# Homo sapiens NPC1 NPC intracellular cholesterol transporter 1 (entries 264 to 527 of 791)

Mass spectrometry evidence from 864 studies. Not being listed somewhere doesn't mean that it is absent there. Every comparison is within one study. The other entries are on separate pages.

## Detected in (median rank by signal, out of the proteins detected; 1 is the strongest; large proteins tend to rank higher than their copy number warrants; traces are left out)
- dermal lymphatic endothelial cells  rank 2100 of 4600 (1 study)
- A549-hACE2 cells  rank 2500 of 6700 (1 study)
- A549-hACE2 cells (Homo sapiens with Severe acute respiratory syndrome coronavirus 2)  rank 2500 of 6700 (1 study)
- SK-OV-3 cells  rank 2100 of 4800 (3 studies, 1000 to 2400)
- VL-17A cells  rank 2400 of 6100 (1 study)
- SK-MEL-239 cells  rank 2100 of 4700 (1 study)
- prostate tumor orthograft (Homo sapiens with Mus musculus)  rank 1600 of 2700 (1 study)
- 92-1 cells  rank 1700 of 2900 (1 study)
- BLM cells  rank 2700 of 7700 (1 study)
- glioma stem cells  rank 2600 of 7000 (3 studies, 2400 to 2700)
- EBC-1 cells  rank 2200 of 5000 (2 studies, 1400 to 2900)
- HaCaT cells (Homo sapiens with Human alphaherpesvirus 1)  rank 2500 of 6600 (1 study)
- HFE145 cells  rank 1500 of 2400 (1 study)
- neural stem cells  rank 2900 of 8400 (2 studies, 2600 to 3100)
- RKO cells  rank 2500 of 6500 (4 studies, 2500 to 4800)
- choroid plexus organoids  rank 2500 of 6300 (1 study)
- 1BR3-hTERT cells  rank 2700 of 7400 (1 study)
- induced pluripotent stem cells  rank 2800 of 7800 (13 studies, middle half 2200 to 3500)
- WI-38 cells  rank 1600 of 2500 (1 study)
- U251 cells  rank 2300 of 5400 (3 studies, 2200 to 5100)
- 293T cells  rank 2300 of 5400 (2 studies, 2200 to 2400)
- OMM2.3 cells  rank 1800 of 3300 (1 study)
- head and neck squamous cell carcinoma tumor  rank 3000 of 9200 (1 study)
- PSN1 cells  rank 3000 of 8900 (1 study)
- GAMG cells  rank 2700 of 7000 (2 studies, 2200 to 3100)
- AC16 cells  rank 2600 of 6500 (2 studies, 2100 to 3000)
- umbilical vein endothelial cells  rank 2400 of 5600 (4 studies, 1800 to 3300)
- HEK293 cells  rank 2700 of 7000 (30 studies, middle half 2100 to 3500)
- iPSC-derived neurons  rank 2700 of 6900 (5 studies, 2300 to 4000)
- iPSC-derived cardiomyocytes  rank 2600 of 6500 (3 studies, 2500 to 2700)
- skin organoid epidermis  rank 2800 of 7100 (1 study)
- T47D cells  rank 2500 of 5600 (3 studies, 1500 to 3300)
- LN-18 cells  rank 1600 of 2300 (1 study)
- Caco-2 cells (Homo sapiens with Severe acute respiratory syndrome coronavirus 2)  rank 2800 of 7400 (1 study)
- amniotic fluid cells  rank 1700 of 2700 (1 study)
- brainstem  rank 2100 of 4000 (1 study)
- A549-ACE2 cells (Homo sapiens with Severe acute respiratory syndrome coronavirus 2)  rank 2400 of 5400 (2 studies, 1600 to 3300)
- H9 embryonic stem cells  rank 2300 of 4600 (1 study)
- MEL202 R625G-DEG cells  rank 3000 of 7900 (1 study)
- U1 cells (Homo sapiens with Human immunodeficiency virus 1)  rank 2700 of 6400 (1 study)
- giant cell tumor of bone cells  rank 2900 of 7000 (1 study)
- T-REx-293 cells  rank 2900 of 7100 (2 studies, 2300 to 3400)
- SW620 cells  rank 2800 of 6800 (3 studies, 1800 to 2900)
- OCI-AML5 cells  rank 2600 of 5900 (1 study)
- HaCaT cells  rank 3000 of 7500 (4 studies, 860 to 4000)
- A431 cells  rank 3100 of 7900 (3 studies, 2700 to 3100)
- patient-derived tumoroids  rank 2800 of 6600 (1 study)
- SNU-423 cells  rank 2800 of 6600 (1 study)
- HEK293T cells  rank 2800 of 6300 (27 studies, middle half 2200 to 3500)
- induced neurons  rank 2900 of 6700 (4 studies, 1900 to 4700)
- sperm  rank 2800 of 6300 (2 studies, 2100 to 3400)
- NCI-H838 cells  rank 2000 of 3100 (1 study)
- anterior lens capsule  rank 2600 of 5500 (1 study)
- lung  rank 3000 of 7300 (4 studies, 2700 to 3100)
- MIA PaCa-2 cells  rank 2900 of 6800 (5 studies, 2100 to 3500)
- myotubes  rank 2100 of 3700 (2 studies, 1300 to 3000)
- lung tumor  rank 2700 of 5700 (4 studies, 1700 to 3200)
- NCI-H929 cells  rank 3300 of 8500 (1 study)
- glioblastoma primary cells  rank 2000 of 3200 (1 study)
- iPSC-derived neuronal cells  rank 3100 of 7600 (1 study)
- GSC456 glioblastoma stem cells  rank 3000 of 7000 (1 study)
- HFFF2 cells  rank 2900 of 6700 (1 study)
- A549-ACE2 cells  rank 2600 of 5400 (2 studies, 1800 to 3400)
- THP-1 macrophages (Homo sapiens with Vaccinia virus)  rank 3000 of 7200 (1 study)
- OPM-2 cells  rank 3200 of 8100 (1 study)
- coronary artery endothelial cells  rank 2200 of 3900 (2 studies, 1700 to 2800)
- H226 cells  rank 2000 of 3100 (1 study)
- U937 cells  rank 2600 of 5400 (6 studies, 1900 to 3300)
- testis  rank 2700 of 5700 (1 study)
- entorhinal cortex  rank 2500 of 4800 (1 study)
- HMy2.C1R cells  rank 3200 of 7700 (1 study)
- colorectal cancer organoids  rank 2900 of 6200 (3 studies, 1900 to 4000)
- iris  rank 1900 of 2800 (1 study)
- QBI-293 cells  rank 3000 of 7000 (1 study)
- 451Lu cells  rank 2300 of 4000 (1 study)
- OCI cells  rank 2000 of 2900 (1 study)
- skull  rank 2600 of 5100 (1 study)
- endothelial colony forming cells  rank 3300 of 8300 (1 study)
- HepAD38 cells  rank 2400 of 4400 (1 study)
- urothelial cells (Homo sapiens with BK polyomavirus)  rank 3200 of 7500 (1 study)
- patient-derived glioblastoma cells  rank 2300 of 4100 (1 study)
- skin  rank 2200 of 3800 (4 studies, 440 to 3200)
- MCF-7 cells  rank 3000 of 6400 (18 studies, middle half 2500 to 3700)
- occipital artery  rank 2400 of 4200 (1 study)
- Flp-In 293 cells  rank 3200 of 7700 (1 study)
- NALM-6 cells  rank 3300 of 8100 (1 study)
- cultured cancer cells  rank 3400 of 8300 (1 study)
- lentoid bodies  rank 3500 of 8700 (1 study)
- vertebra  rank 2800 of 5700 (1 study)
- THP-1 macrophages  rank 2800 of 5500 (6 studies, 1100 to 3700)
- iPSC-derived neural cells  rank 3400 of 8300 (1 study)
- frontal cortex  rank 2400 of 4100 (1 study)
- motor cortex  rank 2100 of 3000 (1 study)
- urothelial tumor cells  rank 2300 of 3700 (1 study)
- CA1 region of hippocampus  rank 2700 of 5300 (1 study)
- urothelial cells  rank 3200 of 7500 (1 study)
- iPSC-derived midbrain progenitor cells  rank 3100 of 6700 (1 study)
- LPS141 cells  rank 3100 of 6600 (1 study)
- HPAF-II cells  rank 2600 of 4900 (1 study)
- embryonic stem cells  rank 3200 of 7200 (5 studies, 2400 to 4200)
- substantia nigra  rank 2700 of 5000 (2 studies, 2300 to 3000)
- cortical organoids  rank 2800 of 5500 (2 studies, 2200 to 3400)
- colon organoids  rank 2800 of 5400 (2 studies, 1200 to 4300)
- DAOY cells  rank 2900 of 5900 (2 studies, 1300 to 4500)
- cardiac fibroblasts  rank 2100 of 3200 (2 studies, 1700 to 2600)
- K562 cells  rank 3200 of 6900 (16 studies, middle half 2600 to 3500)
- K029A cells  rank 3100 of 6600 (1 study)
- OVCAR-8 cells  rank 3000 of 6300 (2 studies, 2400 to 3600)
- iPSC-derived cardiomyocyte differentiation culture  rank 2500 of 4400 (1 study)
- MUTZ-3 cells  rank 2500 of 4200 (1 study)
- liver spheroids  rank 3000 of 5900 (1 study)
- OCI-Ly1 cells  rank 3400 of 7900 (1 study)
- THP-1 cells  rank 3000 of 6100 (6 studies, 2000 to 4300)
- craniopharyngioma  rank 2300 of 3600 (1 study)
- RD cells  rank 3400 of 7700 (2 studies, 2100 to 4700)
- A375 cells  rank 3000 of 6100 (11 studies, middle half 2400 to 3600)
- SH-SY5Y cells  rank 3500 of 8000 (10 studies, middle half 3200 to 4800)
- trophectoderm-like cells  rank 3600 of 8600 (1 study)
- thoracic aorta  rank 3200 of 6800 (1 study)
- WaGa cells (Homo sapiens with Merkel cell polyomavirus)  rank 2500 of 4200 (1 study)
- 22Rv1 cells  rank 3200 of 6700 (3 studies, 2200 to 4700)
- LS1034 cells  rank 3500 of 7900 (1 study)
- temporal cortex  rank 2900 of 5300 (1 study)
- ES-2 cells  rank 2800 of 4800 (1 study)
- pelvis  rank 2900 of 5400 (1 study)
- ovarian clear cell carcinoma cells  rank 3100 of 6100 (1 study)
- MDA-MB-231-LM2 cells  rank 3000 of 5600 (1 study)
- LGG275 astrocytoma cells  rank 2900 of 5300 (1 study)
- PeTa cells  rank 2400 of 3700 (1 study)
- BxPC-3 cells  rank 2300 of 3400 (2 studies, 2300 to 2400)
- perirhinal cortex  rank 2800 of 4900 (1 study)
- OVSAHO cells  rank 2800 of 5000 (1 study)
- breast tumor  rank 2700 of 4600 (3 studies, 1800 to 4600)
- A549 cells (Homo sapiens with Influenza B virus)  rank 3000 of 5300 (1 study)
- cancer cell lines  rank 3300 of 6600 (1 study)
- aortic valve  rank 2500 of 3800 (1 study)
- Caco-2 cells  rank 3400 of 7100 (2 studies, 2800 to 4000)
- U2OS cells  rank 3500 of 7500 (8 studies, middle half 3200 to 3800)
- embryoid bodies  rank 3500 of 7200 (1 study)
- Hep3B2.1-7 cells  rank 3300 of 6600 (1 study)
- exocrine pancreas  rank 3400 of 6700 (1 study)
- oral squamous cell carcinoma  rank 2800 of 4600 (1 study)
- A375R cells  rank 3100 of 5600 (1 study)
- heart left ventricle  rank 3400 of 6800 (2 studies, 2800 to 3900)
- HEK293 Flp-In cells  rank 3800 of 8400 (1 study)
- cerebral organoids  rank 3200 of 6100 (6 studies, 1200 to 4500)
- H1299 cells  rank 3600 of 7500 (2 studies, 2800 to 4400)
- AMO-1 cells  rank 3000 of 5300 (1 study)
- SK-MEL-147 cells  rank 3700 of 8000 (1 study)
- kidney  rank 3400 of 6400 (1 study)
- AGS cells  rank 3000 of 5300 (3 studies, 2700 to 3500)
- GP2d cells  rank 3300 of 6200 (1 study)
- cardiac organoids  rank 3000 of 5000 (2 studies, 1700 to 4200)
- neural progenitor cells  rank 3600 of 7300 (3 studies, 2500 to 3900)
- BT40 cells  rank 2900 of 4600 (1 study)
- KBM-7 cells  rank 3700 of 7500 (1 study)
- osteosarcoma cells  rank 3600 of 7100 (1 study)
- Capan-2 cells  rank 3000 of 4900 (1 study)
- OE33 cells  rank 3100 of 5500 (1 study)
- HL-60 cells  rank 3200 of 5500 (2 studies, 3000 to 3300)
- occipital cortex  rank 2700 of 3800 (1 study)
- LUHMES cells  rank 3000 of 4700 (2 studies, 2600 to 3400)
- pancreatic tumor  rank 3900 of 8200 (2 studies, 3700 to 4200)
- KM12L4a cells  rank 3200 of 5600 (1 study)
- MV4-11 cells  rank 3700 of 7400 (3 studies, 2300 to 4500)
- NIH:OVCAR-3 cells  rank 3100 of 4900 (1 study)
- SNU-387 cells  rank 3500 of 6300 (2 studies, 2700 to 4300)
- prefrontal cortex  rank 4100 of 8500 (1 study)
- pleura  rank 3300 of 5500 (1 study)
- SUM159PT cells  rank 3400 of 6000 (4 studies, 2100 to 4200)
- IMR-90 cells  rank 3800 of 7500 (1 study)
- bone marrow mesenchymal stem cells  rank 3700 of 7100 (1 study)
- iPSC-derived cardiac cells  rank 3700 of 6800 (1 study)
- metastatic pancreatic ductal adenocarcinoma tumor  rank 3700 of 7000 (1 study)
- HFFF-TERT fibroblasts (Homo sapiens with human cytomegalovirus)  rank 3400 of 5800 (1 study)
- MDA-MB-468 cells  rank 4000 of 8200 (2 studies, 3300 to 4800)
- A2780 cells  rank 3800 of 7300 (3 studies, 2700 to 5000)
- TT cells  rank 4000 of 8100 (1 study)
- liver metastasis  rank 3800 of 7000 (1 study)
- liver  rank 3300 of 5400 (4 studies, 1400 to 5400)
- HPNE cells  rank 3200 of 4900 (1 study)
- NCI-H1568 cells  rank 3800 of 7200 (1 study)
- Huh7 xenograft tumor (Homo sapiens with Mus musculus)  rank 3000 of 4400 (1 study)
- T cells  rank 3300 of 5300 (2 studies, 3200 to 3300)
- nasal epithelium ALI culture (Homo sapiens with Severe acute respiratory syndrome coronavirus 2)  rank 2900 of 4300 (1 study)
- nasal epithelium ALI culture  rank 2900 of 4300 (1 study)
- RC-K8 cells  rank 4000 of 7800 (1 study)
- hippocampus  rank 3200 of 5000 (2 studies, 3200 to 3300)
- HCT116 cells  rank 3700 of 6700 (17 studies, middle half 3000 to 4100)
- dentate gyrus  rank 3200 of 4900 (1 study)
- BJ-5ta cells  rank 3600 of 6400 (1 study)
- pancreas  rank 3600 of 6400 (1 study)
- MM6 cells  rank 3500 of 5900 (1 study)
- pluripotent stem cells  rank 3500 of 5600 (1 study)
- Ramos cells  rank 3700 of 6600 (1 study)
- pancreatic stroma  rank 3400 of 5300 (1 study)
- TEX cells  rank 3800 of 6800 (1 study)
- peripheral blood leukemia cells  rank 3500 of 5600 (2 studies, 3400 to 3600)
- HAP1 cells  rank 3900 of 7100 (7 studies, 2500 to 4500)
- pancreatic islets  rank 3900 of 6900 (1 study)
- IGROV1 cells  rank 3400 of 5200 (1 study)
- peripheral blood AML blasts  rank 3500 of 5500 (1 study)
- BT-474 cells  rank 4100 of 7700 (2 studies, 3200 to 5100)
- SW1990 cells  rank 4000 of 7000 (1 study)
- 2-cell embryo  rank 3700 of 6100 (1 study)
- colorectal tumor  rank 4300 of 8000 (2 studies, 2900 to 5600)
- NB1 cells  rank 4400 of 8300 (2 studies, 3500 to 5300)
- AML cells  rank 3900 of 6300 (2 studies, 3700 to 4000)
- transplanted colon organoids  rank 4000 of 6700 (1 study)
- SW1463 cells  rank 4500 of 8600 (1 study)
- double-positive cells  rank 3800 of 5800 (1 study)
- HT-29 cells  rank 4500 of 8300 (4 studies, 3800 to 5100)
- stem cell-derived cerebral organoids  rank 3700 of 5600 (1 study)
- T-ALL cells  rank 4300 of 7500 (1 study)
- colon  rank 3800 of 5800 (2 studies, 3100 to 4600)
- SNU-C5 cells  rank 4500 of 8000 (1 study)
- jejunal enterocytes  rank 4000 of 6200 (1 study)
- SNU-C5 cells (Homo sapiens with Escherichia coli)  rank 4900 of 9100 (1 study)
- MM.1S cells  rank 4200 of 6800 (3 studies, 3200 to 4300)
- SEM cells  rank 4600 of 8100 (1 study)
- neurons  rank 3900 of 5800 (1 study)
- prostate cancer organoids  rank 4300 of 7100 (1 study)
- kidney cortex  rank 4100 of 6200 (1 study)
- VCaP cells  rank 4400 of 7100 (1 study)
- Mono-Mac-6 cells  rank 4000 of 6000 (1 study)
- exocrine pancreas parenchyma  rank 4100 of 5900 (1 study)
- pancreatic neuroendocrine neoplasm  rank 4500 of 7000 (1 study)
- breast  rank 4600 of 7300 (1 study)
- KG-1 cells  rank 4200 of 6000 (1 study)
- DLD-1 cells  rank 5200 of 9300 (2 studies, 5100 to 5200)
- NCI-H292 cells  rank 4100 of 6000 (1 study)
- Jurkat cells  rank 4400 of 6800 (7 studies, 3000 to 4700)
- BT-20 cells  rank 4900 of 8100 (1 study)
- ovarian tumor  rank 4800 of 7700 (2 studies, 4400 to 5200)
- MCF7 and T47D cells  rank 4700 of 7400 (1 study)
- NCI-H2030 cells  rank 4300 of 6200 (1 study)
- kidney tubulointerstitium  rank 4600 of 6800 (1 study)
- medulloblastoma  rank 4900 of 7700 (2 studies, 4700 to 5000)
- medulloblastoma tumor  rank 5100 of 8300 (1 study)
- lymphoma cell lines  rank 5400 of 9100 (1 study)
- synovial membrane  rank 4700 of 7000 (1 study)
- BE(2)-C cells  rank 5000 of 7400 (1 study)
- Merkel cell carcinoma xenograft tumor (Homo sapiens with Mus musculus)  rank 6300 of 11000 (1 study)
- mobilized peripheral blood CD34+ cells  rank 5600 of 8300 (1 study)
- iPSC-derived dopaminergic neurons  rank 6000 of 8800 (1 study)

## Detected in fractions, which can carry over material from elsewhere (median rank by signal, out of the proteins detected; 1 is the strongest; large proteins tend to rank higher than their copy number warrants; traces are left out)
- A549 cells, late endosomes (Homo sapiens with Influenza A virus)  rank 45 of 7200 (1 study)
- MDA-MB-231 cells, perchloric acid-soluble fraction  rank 27 of 540 (1 study)
- HEK293T cells, lysosomes  rank 83 of 2700 (1 study)
- ARPE-19 cells, late endosomes  rank 100 of 2400 (1 study)
- K562 cells, lysosomes  rank 150 of 3700 (1 study)
- IMR-90 cells, lysosomes  rank 110 of 1300 (1 study)
- metastatic melanoma tissue, extracellular vesicles  rank 240 of 6000 (1 study)
- HF-TERT fibroblasts, cell surface (Homo sapiens with human cytomegalovirus)  rank 150 of 1700 (1 study)
- virions (Zaire ebolavirus with Homo sapiens)  rank 230 of 3300 (1 study)
- A549 cells, early endosomes (Homo sapiens with Influenza A virus)  rank 350 of 7400 (1 study)
- MIHA cells, extracellular vesicles  rank 190 of 1800 (1 study)
- HepG2 cells, mitochondria  rank 190 of 1700 (1 study)
- lung adenocarcinoma cell lines, membranes  rank 220 of 2200 (1 study)
- SUP-B15 cells, cell surface  rank 240 of 2300 (1 study)
- BV-173 cells, cell surface  rank 250 of 2500 (1 study)
- HCT116 cells, membranes  rank 340 of 3800 (1 study)
- engineered vascular tissue, soluble extract  rank 570 of 8100 (1 study)
- foreskin fibroblasts, cytoplasm  rank 530 of 5900 (1 study)
- TOM-1 cells, cell surface  rank 340 of 2300 (1 study)